Short-chain dehydrogenase reductase 3a (SDR3a) in Arabidopsis thaliana

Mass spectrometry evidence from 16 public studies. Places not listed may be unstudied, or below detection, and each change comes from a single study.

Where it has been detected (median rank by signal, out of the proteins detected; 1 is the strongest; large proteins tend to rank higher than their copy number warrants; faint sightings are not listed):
* seed | rank 2700 of 7800 (1 study)
* leaf | rank 1800 of 3300 (2 studies, 1700 to 1900)
* root | rank 2400 of 4800 (7 studies, 240 to 3500)
* seedling | rank 3800 of 6100 (3 studies, 3300 to 3800)

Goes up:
* pNHP1 line vs wild type [leaves of 28-day-old Arabidopsis thaliana plants]: 5x (n=3)
* pNHP2 line vs wild type [leaves of 28-day-old Arabidopsis thaliana plants]: 5.2x (n=3)
* imbibed (48 h) vs after-ripened seeds, monosomal fraction [seeds of Arabidopsis thaliana accession Cvi-0]: 3x (n=3)
* Cvi-0 vs Col-0, imbibed seeds, polysomal fraction [seeds of Arabidopsis thaliana accession Cvi-0 vs seeds of Arabidopsis thaliana accession Col-0]: 2.5x (n=3)
* nitrogen starvation vs control with nitrogen [Arabidopsis thaliana Col-0 plants]: 2.6x (n=4)
* nitrogen starvation vs control with nitrogen, in atg5 knockout [Arabidopsis thaliana plants]: 2.3x (n=4)
* nitrogen starvation vs control with nitrogen, in atg7 knockout [Arabidopsis thaliana plants]: 1.8x (n=4)